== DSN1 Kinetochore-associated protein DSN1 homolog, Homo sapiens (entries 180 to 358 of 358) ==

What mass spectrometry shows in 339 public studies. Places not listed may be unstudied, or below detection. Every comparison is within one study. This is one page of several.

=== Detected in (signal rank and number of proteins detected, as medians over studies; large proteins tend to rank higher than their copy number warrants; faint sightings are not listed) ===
SKM-1 cells [#4200 of 6000 (1 study)]
iPSC-derived astrocytes (Homo sapiens with JC polyomavirus) [#4700 of 7600 (1 study)]
melanoma cells [#4700 of 7400 (1 study)]
Mast97 cells [#5100 of 8700 (1 study)]
induced pluripotent stem cells [#4800 of 7900 (10 studies, middle half 3900 to 5200)]
mesangial cells [#4500 of 6800 (1 study)]
N/TERT-1 keratinocytes [#4500 of 6900 (1 study)]
SK-MEL-147 cells [#4900 of 8000 (1 study)]
MCF-7 cells [#4700 of 7400 (11 studies, middle half 4300 to 4900)]
HEK293 Flp-In cells [#5000 of 8400 (1 study)]
HT-29 cells [#5300 of 9100 (3 studies, 3500 to 5400)]
NCI-H1568 cells [#4700 of 7200 (1 study)]
TT cells [#5000 of 8100 (1 study)]
HepG2 cells [#5000 of 8200 (8 studies, middle half 3900 to 5500)]
LS1034 cells [#4900 of 7900 (1 study)]
OVCAR-8 cells [#4500 of 6600 (1 study)]
A673 cells [#4400 of 6300 (1 study)]
intestinal organoid monolayers (Homo sapiens with microbial community) [#4400 of 6300 (1 study)]
foreskin fibroblasts [#4800 of 7200 (1 study)]
HT-1080 cells [#5100 of 8200 (1 study)]
U-87 MG cells [#4800 of 7400 (1 study)]
OV81.2 cells [#4800 of 7200 (1 study)]
A2780 cells [#4800 of 7300 (1 study)]
SK-MEL-2 cells [#4600 of 6600 (1 study)]
Huh7 cells (Homo sapiens with MERS coronavirus) [#4700 of 6900 (1 study)]
Calu-3 cells (Homo sapiens with Severe acute respiratory syndrome coronavirus 2) [#4900 of 7400 (2 studies, 4700 to 5200)]
MEG-01 cells [#4900 of 7400 (1 study)]
lung [#5700 of 9800 (2 studies, 5500 to 5800)]
gastric cancer cell lines [#5000 of 7500 (1 study)]
NCI-H660 cells [#5700 of 9500 (1 study)]
head and neck squamous cell carcinoma tumor [#5600 of 9200 (1 study)]
OV231 cells [#4900 of 7200 (1 study)]
WM239A cells [#4900 of 7100 (1 study)]
PANC-1 cells [#5200 of 7800 (1 study)]
ARPE-19 cells [#5600 of 8300 (1 study)]

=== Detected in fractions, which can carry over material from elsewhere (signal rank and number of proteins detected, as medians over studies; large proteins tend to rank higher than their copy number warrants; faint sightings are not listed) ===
SW480 cells, culture medium [#1100 of 5100 (1 study)]
HEK293T cells, microsomes [#1500 of 5600 (1 study)]

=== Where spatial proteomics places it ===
nucleus [U2OS cells, NCI-H1568 cells, NCI-H1975 cells, NCI-H2009 cells, NCI-H727 cells, Flp-In 293 cells, CFBE41o- cells]

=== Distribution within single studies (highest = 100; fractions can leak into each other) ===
T47D cells 100, HCC1143 cells 81, MDA-MB-157 cells 72, BT-20 cells 68, down to CAL-51 cells 56
embryoid bodies 100, induced pluripotent stem cells 74, foreskin fibroblasts 46
PH5CH hepatocytes 100, HLF cells 99, SNU-387 cells 74, HepG2 cells 70, down to HuH-6 cells 47
Jurkat cells 100, K562 cells 78, LPS141 cells 66, NCI-H1975 cells 65, down to SK-MEL-147 cells 40
PH5CH cells 100, HLF cells 99, SNU-387 cells 73, HepG2 cells 70, down to Huh-6 cells 47
fractions of neural stem cells: nucleus 100, whole 41, cytosol 36
fractions of HEK293T cells: microsomes 100, whole 65, SEC61b-positive ER membrane vesicles 8

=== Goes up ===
doxycycline-induced EWSR1-FLI1 knockdown vs untreated, in human A673 Ewing sarcoma cells with doxycycline-inducible EWSR1-FLI1 shRNA: 1.5x (n=3)
14 days of differentiation (PBS) vs undifferentiated, in human neural stem cells differentiated in culture for 14 days vs human neural stem cells in culture: 2.7x (n=3)
doxycycline-induced EWSR1-FLI1 knockdown vs untreated, in human EW-1 Ewing sarcoma cells with doxycycline-inducible EWSR1-FLI1 shRNA: 2.7x (n=3)
iPSC 201B7 vs parental dermal fibroblasts, in human induced pluripotent stem cells 201B7 vs human dermal fibroblasts HDF1388 in culture: 3.2x (n=3)
day 7 of differentiation vs day 0 iPSCs, in human Ff-I01 iPSCs differentiated into hepatocyte-like cells in 2D culture: 1.3x (n=3)
chronic BRAF-inhibitor resistant vs parental, both DMSO-treated, in human K029A melanoma cells: 1.3x (n=3)
large cell neuroendocrine carcinoma vs adenocarcinoma, in early-stage non-small cell lung cancer tumours: 1.6x (n=10)
5 uM brequinar (7 days) vs DMSO, in human PaTu-8902 pancreatic cancer cells: 1.5x (n=3)
48 h after enzymatic dissociation vs undissociated monolayer, in human induced pluripotent stem cell-derived retinal pigment epithelium monolayers: 1.7x (n=3)
temozolomide for 3 days vs untreated, in human U251 glioblastoma cells under continuous temozolomide treatment: 1.6x (n=5)
temozolomide for 6 days vs untreated, in human U251 glioblastoma cells under continuous temozolomide treatment: 1.5x (n=5)

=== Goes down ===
6 Gy irradiation (48 h) vs untreated, in PBRM1 knockout cells, in human 1BR3-hTERT immortalized fibroblasts: 1.8x (n=2)
22Rv1 prostate cancer cells vs benign RWPE-1 cells, both in MEM, in human 22Rv1 prostate cancer cells vs human RWPE-1 benign prostate epithelial cells: 1.5x (n=3)
bleomycin (60 ug/mL, 72 h) vs DMSO control, in human A549 lung adenocarcinoma cells: 1.9x (n=5)
osteogenic induction for 14 days vs growth medium (day 0), mock control cells, in human ASC/TERT1 adipose-derived mesenchymal stem cells carrying an empty vector: 2.5x (n=3)
EBV infection (2 days) vs uninfected, in primary B cells isolated from human peripheral blood and cultured: 1.8x (n=3)
EBV infection (4 days) vs uninfected, in primary B cells isolated from human peripheral blood and cultured: 2.1x (n=3)
EBV infection (7 days) vs uninfected, in primary B cells isolated from human peripheral blood and cultured: 2.4x (n=3)
EBV infection (14 days) vs uninfected, in primary B cells isolated from human peripheral blood and cultured: 2.7x (n=3)
EBV infection (28 days) vs uninfected, in primary B cells isolated from human peripheral blood and cultured: 2.8x (n=3)
20 µM E2 vs untreated, in human BT474 breast cancer cells: 1.8x (n=4)
cortical organoids (IDMA medium) vs undifferentiated iPSCs, in 10-week cortical organoids differentiated from human induced pluripotent stem cells vs human induced pluripotent stem cells (UCLiOO017-A-1 line): 21x (n=3)
gefitinib-resistant HCC827/GR vs parental HCC827, in human HCC827 lung adenocarcinoma cells: 1.8x (n=3)
CB039 (24 h) vs DMSO, in human HCT-116 colon cancer cells: 1.8x (n=4)
CB093 (24 h) vs DMSO, in human HCT-116 colon cancer cells: 1.8x (n=4)
indisulam (24 h) vs DMSO, in human HCT116 cells: 1.7x (n=6)
BI03058451 (1 µM, 24 h) vs DMSO, in human HEK293 cells: 1.4x (n=3)
CC-885 (1 µM, 24 h) vs DMSO, in human HEK293 cells: 1.4x (n=3)
replicative senescent vs proliferative, in NP-40-insoluble fraction of human IMR90 lung fibroblasts: 2.1x (n=4)
replicative senescent vs proliferative, both ATP-supplemented, in NP-40-insoluble fraction of human IMR90 lung fibroblasts: 1.8x (n=4)
replicative senescent vs proliferative, in NP-40-soluble fraction of human IMR90 lung fibroblasts: 1.7x (n=4)
replicative senescent vs proliferative, both ATP-supplemented, in NP-40-soluble fraction of human IMR90 lung fibroblasts: 2.5x (n=4)
replicative senescent vs proliferative, in total lysate of human IMR90 lung fibroblasts: 1.9x (n=4)
Inflachromene (5 days) vs untreated, in proliferative early-passage human IMR90 lung fibroblasts: quantified only in untreated (n=3)
serum starvation (0.01% FBS, 1 day) vs complete medium, in proliferative early-passage human IMR90 lung fibroblasts: 2.5x (n=3)
replicative senescence vs proliferative cells, in human IMR90 lung fibroblasts: 1.8x (n=4)
replicative senescence vs proliferative, in human IMR90 lung fibroblasts: 1.7x (n=4)
replicative senescence vs proliferative, both treated with 8 uM Bortezomib for 4 h, in human IMR90 lung fibroblasts: 1.5x (n=4)
Ngn2-induced neurons (18 days) vs hiPSCs, in human hiPSC-derived Ngn2-induced neurons vs human hiPSCs: 2.6x (n=2)
day 7 of neuronal induction vs undifferentiated iPSCs, in human iPSC-derived cells carrying doxycycline-inducible NGN2, cultured feeder-free: 3.5x (n=3)
day 14 of neuronal induction vs undifferentiated iPSCs, in human iPSC-derived cells carrying doxycycline-inducible NGN2, cultured feeder-free: 2.1x (n=3)
day 60 vs day 5 of maturation, cTnC D65A mutant, in human iPSC-derived cardiomyocytes: 4.1x (n=3)
day 7 of neuronal differentiation vs undifferentiated iPSCs, in human KOLF2.1J iPSCs differentiated into neurons in culture: 1.9x (n=5)
day 10 of neuronal differentiation vs undifferentiated iPSCs, in human KOLF2.1J iPSCs differentiated into neurons in culture: 4x (n=5)
day 21 of neuronal differentiation vs undifferentiated iPSCs, in human KOLF2.1J iPSCs differentiated into neurons in culture: 11x (n=5)
day 28 of neuronal differentiation vs undifferentiated iPSCs, in human KOLF2.1J iPSCs differentiated into neurons in culture: 6.9x (n=5)
day 5 vs day 3 of doxycycline-induced NGN3 differentiation, in human NGN3-inducible iPSC-derived neurons (NGN3m line) differentiated in culture: quantified only in Day 3 (n=3)
day 21 of differentiation vs day 0 iPSCs, in human Ff-I01 iPSCs differentiated into hepatocyte-like cells in 2D culture: 1.5x (n=3)
imatinib-resistant ImR vs parental K562, both drug-free, in human K562 chronic myeloid leukemia cells and their imatinib-resistant derivative ImR: 1.3x (n=4)
differentiation day 2 (48 h) vs proliferating myoblasts (day -1), in immortalized human KM155C25 skeletal muscle satellite cells: 1.4x (n=3)
differentiation day 3 (72 h) vs proliferating myoblasts (day -1), in immortalized human KM155C25 skeletal muscle satellite cells: 1.7x (n=3)
differentiation day 4 (96 h) vs proliferating myoblasts (day -1), in immortalized human KM155C25 skeletal muscle satellite cells: 1.9x (n=3)
LNCaP prostate cancer cells vs benign RWPE-1 cells, both in MEM, in human LNCaP prostate cancer cells vs human RWPE-1 benign prostate epithelial cells: 1.6x (n=3)
10 nM R1881 vs ethanol vehicle, in human LNCaP cells grown in charcoal-stripped serum medium: 1.9x (n=3)
classical Hodgkin lymphoma cells vs germinal centre B cells, in laser-microdissected cells from FFPE lymph node tissue of a patient with composite lymphoma: 3.4x (n=4, technical repeats)
classical Hodgkin lymphoma cells vs small lymphocytic lymphoma cells, in laser-microdissected cells from FFPE lymph node tissue of a patient with composite lymphoma: 3.3x (n=4, technical repeats)
palbociclib (7 days) vs DMSO, in serum-containing medium, in human MDA-MB-231 breast cancer cells: 1.6x (n=2)
palbociclib (7 days) vs DMSO, serum-free medium for the last 24 h, in human MDA-MB-231 breast cancer cells: 1.5x (n=3)
doxycycline-induced CDS2 knockout vs DMSO vehicle, in human OMM2.5 uveal melanoma cells expressing Cas9 with a doxycycline-inducible CDS2 sgRNA: 1.3x (n=3)
RMC-7977 (168 h) vs DMSO, in human PANC-1 pancreatic cancer cells: 1.9x (n=3)
sotorasib (5 days) vs DMSO, in human pancreatic ductal adenocarcinoma cells: 1.5x (n=3)
day 59 duct-like organoids vs day 13 pancreatic progenitors, in pancreatic cells differentiated in vitro from human embryonic stem cell line HUES8: 1.7x (n=3)
day 3 vs day 0 of neuronal induction, 2D culture, in human ReNcell neural stem cells differentiated into neurons: 1.6x (n=2)
day 8 vs day 0 of neuronal induction, 2D culture, in human ReNcell neural stem cells differentiated into neurons: 1.9x (n=2)
day 18 vs day 0 of neuronal induction, 2D culture, in human ReNcell neural stem cells differentiated into neurons: 2.1x (n=2)
day 8 vs day 0 of neuronal induction, 3D culture, in human ReNcell neural stem cells differentiated into neurons: 1.5x (n=2)
day 18 vs day 0 of neuronal induction, 3D culture, in human ReNcell neural stem cells differentiated into neurons: 2.8x (n=2)
FT671 vs DMSO, undifferentiated, in human SH-SY5Y neuroblastoma cells: 2.5x (n=3)
differentiation for 10 days vs undifferentiated, wild type, in human SH-SY5Y neuroblastoma cells: 4.9x (n=3)
hypoxia vs normoxia, both at pH 6.4, in human SW1222 colorectal cancer cells: 1.7x (n=3)
olaparib vs DMSO, both ARH3 knockout with 90 min H2O2, in chromatin fraction of human U2OS ARH3 knockout cells: 1.5x (n=4)
TA shRNA knockdown vs no knockdown, both with doxycycline for 9 days, in human WaGa Merkel cell carcinoma cells: 1.6x (n=3)

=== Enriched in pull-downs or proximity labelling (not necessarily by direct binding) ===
modified AMANZI A RNA pull-down vs sense control RNA pull-down, in RNA pull-downs from nuclear extract of human cultured cells: quantified only in AMANZI A modified (n=3)
FLAG-BAD pull-down vs empty vector pull-down, in anti-FLAG pull-downs from human HCT116 colon cancer cells: 4.7x (n=6)
MBD3-3xFLAG pull-down vs untagged control pull-down, in anti-FLAG pull-downs from nuclear extract of human induced pluripotent stem cells: quantified only in MBD3-FLAG (n=3)
BCOR pull-down vs IgG control, in anti-BCOR and control IgG immunoprecipitates from low-passage human retinoblastoma cell lines: quantified only in BCOR pulldown (n=3)
TurboID-TRIM52 pull-down vs TurboID-EGFP pull-down, both with epoxomicin, in streptavidin pull-downs of biotinylated proteins from human RKO cells expressing TurboID-TRIM52 vs streptavidin pull-downs of biotinylated proteins from human RKO cells expressing TurboID-EGFP: 3x (n=3)
TurboID-TAp53β pull-down vs TurboID alone, in streptavidin pull-downs from human U2OS Flp-In T-REx cells expressing TurboID fusions, induced with tetracycline for 24 h: quantified only in TAp53β (n=3)
TurboID-Δ133p53α pull-down vs TurboID alone, in streptavidin pull-downs from human U2OS Flp-In T-REx cells expressing TurboID fusions, induced with tetracycline for 24 h: quantified only in Δ133p53α (n=3)
TurboID-Δ133p53β pull-down vs TurboID alone, in streptavidin pull-downs from human U2OS Flp-In T-REx cells expressing TurboID fusions, induced with tetracycline for 24 h: quantified only in Δ133p53β (n=3)
TurboID-Δ40p53α pull-down vs TurboID alone, in streptavidin pull-downs from human U2OS Flp-In T-REx cells expressing TurboID fusions, induced with tetracycline for 24 h: quantified only in Δ40p53α (n=3)

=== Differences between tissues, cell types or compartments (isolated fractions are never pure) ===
nucleus vs cytosol, resting cells, in Homo sapiens CD4+ T cells: 3.4x higher (n=3)
foreskin fibroblasts vs HS980 embryonic stem cells, in Homo sapiens: 1.5x lower (n=3)
immortalized HCMEC/D3 cells vs primary HBMVEC, in Homo sapiens: 1.9x higher (n=3)
nuclear fraction vs cytoplasmic fraction, in Homo sapiens HEK293F cells: 5.2x higher (n=4)
microsomes vs cell lysate, in human HEK293T cells expressing cleavable epitope-tagged SEC61b: 1.4x higher (n=3)
HT-29 cells vs iPSCs, in Homo sapiens: 1.3x higher (n=3)
nucleus vs whole cell input, in human neural stem cells: 2.4x higher (n=4)
nucleus vs cytosol, in human neural stem cells: 2.6x higher (n=4)

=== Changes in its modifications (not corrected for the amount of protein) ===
S109 phosphorylation (Q9H410): 30 min anti-IgM stimulation vs unstimulated, both with DMSO solvent, in human BL-2 Burkitt lymphoma cells: 1.4x lower (n=2)
S109 phosphorylation (Q9H410): 10% serum (10 min) vs untreated, in human BT-474 cells: 1.9x higher (n=4)
S109 phosphorylation (Q9H410): 10% serum (10 min) vs untreated, in human cardiac myocytes (HCM) in culture: 2.7x higher (n=4)
S109 phosphorylation (Q9H410): 10% serum (10 min) vs untreated, in human DLD-1 cells: 2x higher (n=4)
S109 phosphorylation (Q9H410): 10% serum (10 min) vs untreated, in human HaCaT cells: 2.5x higher (n=4)
S109 phosphorylation (Q9H410): 10% serum (10 min) vs untreated, in human MIA PaCa-2 cells: 2x higher (n=4)
S109 phosphorylation (Q9H410): cisplatin for 24 h vs untreated, V5 control cells, in human OVCAR5 ovarian cancer cells: 2.8x lower (n=4)
S109 phosphorylation (Q9H410): cisplatin for 24 h vs untreated, V5-CT45 cells, in human OVCAR5 ovarian cancer cells: 4.9x lower (n=4)
S125 phosphorylation (Q9H410): 30 min anti-IgM stimulation vs unstimulated, both with DMSO solvent, in human BL-2 Burkitt lymphoma cells: 1.7x lower (n=2)
S125 phosphorylation (Q9H410): 10% serum (10 min) vs untreated, in human ML-1 cells: 7.1x lower (n=4)
S125 phosphorylation (Q9H410): brigatinib (2.5 µM, 24 h) vs untreated, in human OVCAR-8 ovarian cancer cells: 1.8x lower (n=3)
S125 phosphorylation (Q9H410): USP7 inhibitor (2 h) vs untreated, in human retinal pigment epithelial cells: 1.6x higher (n=3)
S125 phosphorylation (Q9H410): USP7 inhibitor (4 h) vs untreated, in human retinal pigment epithelial cells: 2.2x higher (n=2)
S125 phosphorylation (Q9H410): okadaic acid vs untreated, in human retinal pigment epithelial cells: 1.6x higher (n=3)
S125 phosphorylation (Q9H410): DYRK1A(WT)-SFB overexpression vs parental, in human RPE-1 retinal pigment epithelial cells: 3.9x lower (n=4)
S125 phosphorylation (Q9H410): kinase-dead DYRK1A(K188R)-SFB vs wild-type DYRK1A-SFB overexpression, in human RPE-1 retinal pigment epithelial cells: 3.7x higher (n=4)
S28 phosphorylation (Q9H410): Salmonella infection (30 min) vs uninfected, in human HCT116 cells: 1.9x higher (n=3)
S28 phosphorylation (Q9H410): Salmonella infection (2 h) vs uninfected, in human HCT116 cells: 1.9x higher (n=3)
S28 phosphorylation (Q9H410): activation for 6 h vs unstimulated, in human Jurkat T cells: 4x higher (n=3)
S30 phosphorylation (Q9H410): 10% serum (10 min) vs untreated, in human cardiac myocytes (HCM) in culture: 1.8x higher (n=4)
S30 phosphorylation (Q9H410): Salmonella infection (30 min) vs uninfected, in human HCT116 cells: 1.6x higher (n=3)
S30 phosphorylation (Q9H410): Salmonella infection (2 h) vs uninfected, in human HCT116 cells: 1.6x higher (n=3)
S331 phosphorylation (Q9H410): orthochromatic stage vs polychromatophilic stage, in FACS-sorted erythroid cells from in vitro differentiation of human CD34+ hematopoietic stem and progenitor cells: 2.3x lower (n=4)
S331 phosphorylation (Q9H410): tamoxifen-resistant (TAMR) vs parental, both serum-starved and unstimulated, in human MCF7 breast cancer cells: 3.5x lower (n=3)
S331 phosphorylation (Q9H410): cisplatin for 24 h vs untreated, V5 control cells, in human OVCAR5 ovarian cancer cells: 1.7x lower (n=4)
S331 phosphorylation (Q9H410): cisplatin for 24 h vs untreated, V5-CT45 cells, in human OVCAR5 ovarian cancer cells: 2.4x lower (n=4)
S331 phosphorylation (Q9H410): vvDD-IL2 vaccinia virus infection vs mock, in human PANC-1 pancreatic carcinoma cells: 1.7x lower (n=4)
S331 phosphorylation (Q9H410): DYRK1A(WT)-SFB overexpression vs parental, in human RPE-1 retinal pigment epithelial cells: 3.4x lower (n=4)
S331 phosphorylation (Q9H410): kinase-dead DYRK1A(K188R)-SFB vs wild-type DYRK1A-SFB overexpression, in human RPE-1 retinal pigment epithelial cells: 3.9x higher (n=4)
S57 phosphorylation (Q9H410): MRTX1257 (24 h) vs DMSO, in human MIA PaCa-2 pancreatic cancer cells: 1.4x lower (n=4)
S58 phosphorylation (Q9H410): hypoxia and glucose deprivation vs normoxia and glucose-replete, in human 5637 bladder cancer cells: quantified only in 5637 normoxia (n=3)
S58 phosphorylation (Q9H410): orthochromatic stage vs polychromatophilic stage, in FACS-sorted erythroid cells from in vitro differentiation of human CD34+ hematopoietic stem and progenitor cells: 5.2x higher (n=4)
S58 phosphorylation (Q9H410): MRTX1257 (24 h) vs DMSO, in human NCI-H358 lung cancer cells: 1.7x lower (n=4)
S58 phosphorylation (Q9H410): MRTX1257 (24 h) vs DMSO, in human MIA PaCa-2 pancreatic cancer cells: 1.5x lower (n=4)
S58 phosphorylation (Q9H410): okadaic acid vs untreated, in human retinal pigment epithelial cells: 1.3x lower (n=3)
S58 phosphorylation (Q9H410): DYRK1B-SFB overexpression (doxycycline, 36 h) vs DYRK1B control line, in human RPE1 epithelial cells: 3.7x lower (n=2)
S58 phosphorylation (Q9H410): DYRK1A(WT)-SFB overexpression vs parental, in human RPE-1 retinal pigment epithelial cells: 2.7x lower (n=4)
S58 phosphorylation (Q9H410): kinase-dead DYRK1A(K188R)-SFB vs wild-type DYRK1A-SFB overexpression, in human RPE-1 retinal pigment epithelial cells: 2.6x higher (n=4)
S68 phosphorylation (Q9H410): brigatinib (2.5 µM, 24 h) vs untreated, in human OVCAR-8 ovarian cancer cells: 3.9x lower (n=3)
S77 phosphorylation (Q9H410): HBSS starvation (1 h) vs fed DMEM, in human A549 cells: 1.9x lower (n=6)
S81 phosphorylation (Q9H410): hypoxia and glucose deprivation vs normoxia and glucose-replete, in human 5637 bladder cancer cells: quantified only in 5637 normoxia (n=3)
S81 phosphorylation (Q9H410): okadaic acid vs untreated, in human retinal pigment epithelial cells: 1.4x lower (n=3)
S81 phosphorylation (Q9H410): DYRK1A(WT)-SFB overexpression vs parental, in human RPE-1 retinal pigment epithelial cells: 2.5x lower (n=4)
S81 phosphorylation (Q9H410): kinase-dead DYRK1A(K188R)-SFB vs wild-type DYRK1A-SFB overexpression, in human RPE-1 retinal pigment epithelial cells: 2.4x higher (n=4)
S81 phosphorylation (Q9H410): DYRK1A knockdown (doxycycline 72 h) vs same cells without doxycycline, in human U251 glioblastoma cells carrying doxycycline-inducible shRNA: 1.6x higher (n=4)